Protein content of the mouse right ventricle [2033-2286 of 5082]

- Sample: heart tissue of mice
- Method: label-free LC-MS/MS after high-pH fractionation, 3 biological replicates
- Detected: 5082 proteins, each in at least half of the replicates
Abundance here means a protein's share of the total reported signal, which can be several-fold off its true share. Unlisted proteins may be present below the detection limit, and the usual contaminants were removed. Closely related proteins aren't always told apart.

Niban1 (Protein Niban 1): 22 ppm; Mrps24 (Small ribosomal subunit protein uS3m): 22 ppm; Srpra (Signal recognition particle receptor subunit alpha): 21 ppm; Ambp (Protein AMBP): 21 ppm; Echdc1 (Ethylmalonyl-CoA decarboxylase): 21 ppm; Dcaf8 (DDB1- and CUL4-associated factor 8): 21 ppm; Golga5 (Golgin subfamily A member 5): 21 ppm; Nufip2 (FMR1-interacting protein NUFIP2): 21 ppm; Wdr37 (WD repeat-containing protein 37): 21 ppm; Lgmn (Legumain): 21 ppm; Usp4 (Ubiquitin carboxyl-terminal hydrolase 4): 21 ppm; Ppp6r3 (protein phosphatase 6, regulatory subunit 3): 21 ppm; Ppil1 (Peptidyl-prolyl cis-trans isomerase-like 1): 21 ppm; Dars2 (Aspartate--tRNA ligase, mitochondrial): 21 ppm; Fto (Alpha-ketoglutarate-dependent dioxygenase FTO): 21 ppm; Acaca (Acetyl-CoA carboxylase 1): 21 ppm; Bcap29 (B-cell receptor-associated protein 29): 21 ppm; Gbp2 (Guanylate-binding protein 2): 21 ppm; Snap23 (synaptosomal-associated protein 23): 21 ppm; Naa10 (N-alpha-acetyltransferase 10): 21 ppm; Cpt1a (Carnitine O-palmitoyltransferase 1, liver isoform): 21 ppm.
Fars2 (Phenylalanine--tRNA ligase, mitochondrial): 21 ppm; Myot (Myotilin): 21 ppm; P4ha1 (Prolyl 4-hydroxylase subunit alpha-1): 21 ppm; Pitpnb (Phosphatidylinositol transfer protein beta isoform): 21 ppm; Timm10b (Mitochondrial import inner membrane translocase subunit Tim10 B): 21 ppm; Dcakd (Dephospho-CoA kinase domain-containing protein): 21 ppm; Edf1 (Endothelial differentiation-related factor 1): 21 ppm; Itgb1bp2 (Integrin beta-1-binding protein 2): 21 ppm; Anpep (Aminopeptidase N): 21 ppm; Mt2 (Metallothionein-2): 21 ppm; Gm20498 (predicted gene 20498): 21 ppm; Cops8 (COP9 signalosome complex subunit 8): 21 ppm; Nme3 (Nucleoside diphosphate kinase 3): 21 ppm; Mtus2 (Microtubule-associated tumor suppressor candidate 2 homolog): 21 ppm; Filip1 (Filamin-A-interacting protein 1): 21 ppm; Slc25a46 (Mitochondrial outer membrane protein SLC25A46): 21 ppm; Mtdh (Protein LYRIC): 21 ppm; Akt2 (RAC-beta serine/threonine-protein kinase): 21 ppm; Eepd1 (Endonuclease/exonuclease/phosphatase family domain-containing protein 1): 21 ppm; Ufl1 (E3 UFM1-protein ligase 1): 21 ppm; Ensa (Alpha-endosulfine): 21 ppm.
Mup17 (Major urinary protein 17): 21 ppm; Sms (Spermine synthase): 21 ppm; Stab1 (stabilin 1): 21 ppm; Myl1 (Myosin light chain 1/3, skeletal muscle isoform): 21 ppm; Vars2 (Valine--tRNA ligase, mitochondrial): 21 ppm; Fbln1 (Fibulin-1): 21 ppm; Mrps12 (Small ribosomal subunit protein uS12m): 21 ppm; Pitpnm2 (Membrane-associated phosphatidylinositol transfer protein 2): 20 ppm; Kif1c (Kinesin-like protein KIF1C): 20 ppm; G6pdx (Glucose-6-phosphate 1-dehydrogenase X): 20 ppm; Csnk2b (Casein kinase II subunit beta): 20 ppm; Alas1 (5-aminolevulinate synthase, non-specific, mitochondrial): 20 ppm; Pdlim4 (PDZ and LIM domain protein 4): 20 ppm; ENSMUSG00000031938 (Ester hydrolase C11orf54 homolog): 20 ppm; Tmed4 (Transmembrane emp24 domain-containing protein 4): 20 ppm; Hcfc1 (Host cell factor 1): 20 ppm; Ctps1 (CTP synthase 1): 20 ppm; Nubpl (Iron-sulfur cluster transfer protein NUBPL): 20 ppm; Dhrs7b (Dehydrogenase/reductase SDR family member 7B): 20 ppm; Ankrd1 (ankyrin repeat domain 1 (cardiac muscle)): 20 ppm; Emc2 (ER membrane protein complex subunit 2): 20 ppm.
Snx1 (sorting nexin 1): 20 ppm; Eif4e3 (Eukaryotic translation initiation factor 4E type 3): 20 ppm; Usp48 (Ubiquitin carboxyl-terminal hydrolase 48): 20 ppm; Ubac1 (Ubiquitin-associated domain-containing protein 1): 20 ppm; Golga2 (Golgin subfamily A member 2): 20 ppm; Mrpl18 (Large ribosomal subunit protein uL18m): 20 ppm; Pbxip1 (Pre-B-cell leukemia transcription factor-interacting protein 1): 20 ppm; Gnpda1 (Glucosamine-6-phosphate deaminase 1): 20 ppm; C8g (Complement component C8 gamma chain): 20 ppm; Hmgn5 (High mobility group nucleosome-binding domain-containing protein 5): 20 ppm; Dync1li2 (Cytoplasmic dynein 1 light intermediate chain 2): 20 ppm; Hypk (huntingtin interacting protein K): 20 ppm; Ufc1 (Ubiquitin-fold modifier-conjugating enzyme 1): 20 ppm; Snrpb/Snrpn (Small nuclear ribonucleoprotein-associated protein B): 20 ppm; Pepd (Xaa-Pro dipeptidase): 20 ppm; Tmem126a (Transmembrane protein 126A): 20 ppm; Sync (Syncoilin): 20 ppm; Hmgb3 (High mobility group protein B3): 20 ppm; RtcA (RNA 3'-terminal phosphate cyclase): 20 ppm; Mmrn2 (Multimerin-2): 20 ppm; Scly (selenocysteine lyase): 20 ppm.
Preb (Guanine nucleotide-exchange factor SEC12): 20 ppm; Gpsm1 (G-protein-signaling modulator 1): 20 ppm; Sf3b2 (Splicing factor 3B subunit 2): 20 ppm; Sae1 (SUMO-activating enzyme subunit 1): 20 ppm; Stxbp3 (Syntaxin-binding protein 3): 20 ppm; Txndc12 (Thioredoxin domain-containing protein 12): 20 ppm; Apex1 (DNA repair nuclease/redox regulator APEX1): 20 ppm; Tkfc (Triokinase/FMN cyclase): 20 ppm; Stk38 (Serine/threonine-protein kinase 38): 20 ppm; Luc7l2 (Putative RNA-binding protein Luc7-like 2): 20 ppm; Snx12 (sorting nexin 12): 20 ppm; Smad5/Smad1 (Mothers against decapentaplegic homolog 5): 20 ppm; Edc4 (enhancer of mRNA decapping 4): 20 ppm; Rrad (Ras-related associated with diabetes): 20 ppm; Hnrnpdl (heterogeneous nuclear ribonucleoprotein D-like): 19 ppm; Osbpl1a (Oxysterol-binding protein-related protein 1): 19 ppm; Dsc2 (Desmocollin-2): 19 ppm; Fn3krp (Ketosamine-3-kinase): 19 ppm; C6 (Complement component C6): 19 ppm; Nptn (Neuroplastin): 19 ppm; Prepl (Prolyl endopeptidase-like): 19 ppm.
Stub1 (E3 ubiquitin-protein ligase CHIP): 19 ppm; Sar1b (Small COPII coat GTPase SAR1B): 19 ppm; Nub1 (NEDD8 ultimate buster 1): 19 ppm; Ube2z (Ubiquitin-conjugating enzyme E2 Z): 19 ppm; Bola2 (BolA-like protein 2): 19 ppm; Gtf2f1 (General transcription factor IIF subunit 1): 19 ppm; Sec16a (Protein transport protein Sec16A): 19 ppm; Ubqln4 (Ubiquilin-4): 19 ppm; Art1 (GPI-linked NAD(P)(+)--arginine ADP-ribosyltransferase 1): 19 ppm; Cpne1 (Copine-1): 19 ppm; Acot11 (Acyl-coenzyme A thioesterase 11): 19 ppm; Otud4 (OTU domain-containing protein 4): 19 ppm; Atp6v1c1 (V-type proton ATPase subunit C 1): 19 ppm; Tmco3 (Transmembrane and coiled-coil domain-containing protein 3): 19 ppm, detected in 2 of 3; Aprt (Adenine phosphoribosyltransferase): 19 ppm; Bcs1l (Mitochondrial chaperone BCS1): 19 ppm; Adrm1 (Proteasomal ubiquitin receptor ADRM1): 19 ppm; Sh3bgrl3 (SH3 domain-binding glutamic acid-rich-like protein 3): 19 ppm; Rap1a (Ras-related protein Rap-1A): 19 ppm; Git2 (ARF GTPase-activating protein GIT2): 19 ppm; Pon3 (Serum paraoxonase/lactonase 3): 19 ppm.
Erc1 (ELKS/Rab6-interacting/CAST family member 1): 19 ppm; Rnf123 (E3 ubiquitin-protein ligase RNF123): 19 ppm; Snrnp200 (U5 small nuclear ribonucleoprotein 200 kDa helicase): 19 ppm; Mrps18a (mitochondrial ribosomal protein S18A): 19 ppm; Gmppb (Mannose-1-phosphate guanylyltransferase catalytic subunit beta): 19 ppm; Atpaf2 (ATP synthase mitochondrial F1 complex assembly factor 2): 19 ppm; Sirt2 (NAD-dependent protein deacetylase sirtuin-2): 19 ppm; Erh (Enhancer of rudimentary homolog): 19 ppm; Puf60 (Poly(U)-binding-splicing factor PUF60): 19 ppm; Ppm1g (Protein phosphatase 1G): 19 ppm; Ppm1f (Protein phosphatase 1F): 19 ppm; Hectd4 (predicted gene 15800): 19 ppm; Lactb (Serine beta-lactamase-like protein LACTB, mitochondrial): 19 ppm; Cdh5 (Cadherin-5): 19 ppm; Gnao1 (Guanine nucleotide-binding protein G(o) subunit alpha): 19 ppm; Pam (Peptidyl-glycine alpha-amidating monooxygenase): 19 ppm; Gpld1 (glycosylphosphatidylinositol specific phospholipase D1): 19 ppm; Parva (Alpha-parvin): 19 ppm; Numa1 (Nuclear mitotic apparatus protein 1): 19 ppm; Eif3k (Eukaryotic translation initiation factor 3 subunit K): 19 ppm; Smyd2 (N-lysine methyltransferase SMYD2): 19 ppm.
Mrpl14 (Large ribosomal subunit protein uL14m): 18 ppm; Xpnpep3 (Xaa-Pro aminopeptidase 3): 18 ppm; Srsf7 (Serine/arginine-rich splicing factor 7): 18 ppm; Cd151 (CD151 antigen): 18 ppm; Trmt5 (tRNA (guanine(37)-N(1))-methyltransferase): 18 ppm; Marcks (Myristoylated alanine-rich C-kinase substrate): 18 ppm; Ppp1r12c (Protein phosphatase 1 regulatory subunit 12C): 18 ppm; Homer2 (Homer protein homolog 2): 18 ppm; Ttll12 (Tubulin--tyrosine ligase-like protein 12): 18 ppm; Myof (Myoferlin): 18 ppm; Nudt4 (Diphosphoinositol polyphosphate phosphohydrolase 2): 18 ppm; Inpp1 (Inositol polyphosphate 1-phosphatase): 18 ppm; Insr (Insulin receptor): 18 ppm; Mrps16 (Small ribosomal subunit protein bS16m): 18 ppm; Rgs6 (regulator of G-protein signaling 6): 18 ppm; Gcsh (Glycine cleavage system H protein, mitochondrial): 18 ppm; Faf1 (FAS-associated factor 1): 18 ppm; Uap1l1 (UDP-N-acetylhexosamine pyrophosphorylase-like protein 1): 18 ppm; Cbx3 (chromobox 3): 18 ppm; Raph1 (Ras association (RalGDS/AF-6) and pleckstrin homology domains 1): 18 ppm; Hsd17b12 (Very-long-chain 3-oxoacyl-CoA reductase): 18 ppm.
Kpna4 (karyopherin (importin) alpha 4): 18 ppm; Pnpla8 (Calcium-independent phospholipase A2-gamma): 18 ppm; Hnrnph2 (Heterogeneous nuclear ribonucleoprotein H2): 18 ppm; Setdb1 (SET domain, bifurcated 1): 18 ppm; Sorbs3 (Vinexin): 18 ppm; Trmt10c (tRNA methyltransferase 10 homolog C): 18 ppm; Hnmt (Histamine N-methyltransferase): 18 ppm; Smc3 (Structural maintenance of chromosomes protein 3): 18 ppm; Uqcc3 (Ubiquinol-cytochrome-c reductase complex assembly factor 3): 18 ppm; Vps13d (vacuolar protein sorting 13 D (yeast)): 18 ppm; Tomm34 (Mitochondrial import receptor subunit TOM34): 18 ppm; Prune2 (Protein prune homolog 2): 18 ppm; M6pr (Cation-dependent mannose-6-phosphate receptor): 18 ppm; Dpp9 (Dipeptidyl peptidase 9): 18 ppm; Nenf (Neudesin): 18 ppm; Mrpl23 (Large ribosomal subunit protein uL23m): 18 ppm; Serpinb9 (serine (or cysteine) peptidase inhibitor, clade B, member 9): 18 ppm; Top3b (DNA topoisomerase 3-beta-1): 18 ppm; Pcnp (PEST proteolytic signal-containing nuclear protein): 18 ppm; Hnrnpc (Heterogeneous nuclear ribonucleoproteins C1/C2): 18 ppm; Atp2a3 (Sarcoplasmic/endoplasmic reticulum calcium ATPase 3): 18 ppm.
Eif2b3 (eukaryotic translation initiation factor 2B, subunit 3): 18 ppm; Gna11 (Guanine nucleotide-binding protein subunit alpha-11): 18 ppm; Ptpn13 (protein tyrosine phosphatase, non-receptor type 13): 18 ppm; Phex (Phosphate-regulating neutral endopeptidase PHEX): 18 ppm; Gnpat (Dihydroxyacetone phosphate acyltransferase): 18 ppm; Rbbp9 (Serine hydrolase RBBP9): 18 ppm; Tmem11 (Transmembrane protein 11, mitochondrial): 18 ppm; Emd (Emerin): 18 ppm; Adprh (ADP-ribosylhydrolase ARH1): 18 ppm; Mfap5 (Microfibrillar-associated protein 5): 18 ppm; Cr1l (Complement component receptor 1-like protein): 18 ppm; Daam1 (Disheveled-associated activator of morphogenesis 1): 18 ppm; Rtn3 (Reticulon-3): 18 ppm; Ugdh (UDP-glucose 6-dehydrogenase): 18 ppm; Tesc (Calcineurin B homologous protein 3): 18 ppm; Dab2 (disabled 2, mitogen-responsive phosphoprotein): 18 ppm; Nrp1 (Neuropilin-1): 18 ppm; Arhgef12 (Rho guanine nucleotide exchange factor (GEF) 12): 18 ppm; Rap1gds1 (Rap1 GTPase-GDP dissociation stimulator 1): 18 ppm; Tbc1d15 (TBC1 domain family member 15): 18 ppm; S100a4 (Protein S100-A4): 17 ppm.
Chd4 (Chromodomain-helicase-DNA-binding protein 4): 17 ppm; Ndufaf6 (NADH dehydrogenase (ubiquinone) complex I, assembly factor 6): 17 ppm; Hspbp1 (Hsp70-binding protein 1): 17 ppm; Pgam5 (Serine/threonine-protein phosphatase PGAM5, mitochondrial): 17 ppm; ENSMUSG00000091474 (RIKEN cDNA 2610021A01 gene): 17 ppm; Plcb4 (phospholipase C, beta 4): 17 ppm; Arrb1 (Beta-arrestin-1): 17 ppm; Aip (AH receptor-interacting protein): 17 ppm; Pkia (cAMP-dependent protein kinase inhibitor alpha): 17 ppm; Atp6v1h (V-type proton ATPase subunit H): 17 ppm; Nudt9 (ADP-ribose pyrophosphatase, mitochondrial): 17 ppm; Aspscr1 (Tether containing UBX domain for GLUT4): 17 ppm; Diablo (Diablo IAP-binding mitochondrial protein): 17 ppm; Hars2 (Histidine--tRNA ligase, mitochondrial): 17 ppm; Ube2v2 (Ubiquitin-conjugating enzyme E2 variant 2): 17 ppm; Arpp19 (cAMP-regulated phosphoprotein 19): 17 ppm; Ipo7 (Importin-7): 17 ppm; Kif13a (kinesin family member 13A): 17 ppm; Sun2 (SUN domain-containing protein 2): 17 ppm; Cad (Multifunctional protein CAD): 17 ppm; Nudt3 (Diphosphoinositol polyphosphate phosphohydrolase 1): 17 ppm.
Hspa12a (Heat shock 70 kDa protein 12A): 17 ppm; Pgrmc1 (Membrane-associated progesterone receptor component 1): 17 ppm; Heatr5a (HEAT repeat-containing protein 5A): 17 ppm; Ccdc22 (Coiled-coil domain-containing protein 22): 17 ppm; Hnrnpr (heterogeneous nuclear ribonucleoprotein R): 17 ppm; Mlec (Malectin): 17 ppm; Cmas (cytidine monophospho-N-acetylneuraminic acid synthetase): 17 ppm; Rigi (Antiviral innate immune response receptor RIG-I): 17 ppm; Serpind1 (Heparin cofactor 2): 17 ppm; Tpd52 (tumor protein D52): 17 ppm; Fmo2 (Dimethylaniline monooxygenase [N-oxide-forming] 2): 17 ppm; Eng (Endoglin): 17 ppm; Mta2 (Metastasis-associated protein MTA2): 17 ppm; Acbd3 (acyl-Coenzyme A binding domain containing 3): 17 ppm; Grcc10 (Protein C10): 17 ppm; Fmo1 (Flavin-containing monooxygenase 1): 17 ppm; Lamp1 (Lysosome-associated membrane glycoprotein 1): 17 ppm; Hmgn2 (Non-histone chromosomal protein HMG-17): 17 ppm; Lbr (Delta(14)-sterol reductase LBR): 17 ppm; Nup93 (Nuclear pore complex protein Nup93): 17 ppm; Hnrnpll (heterogeneous nuclear ribonucleoprotein L-like): 17 ppm.
Usp7 (ubiquitin specific peptidase 7): 17 ppm; Lpin1 (lipin 1): 17 ppm.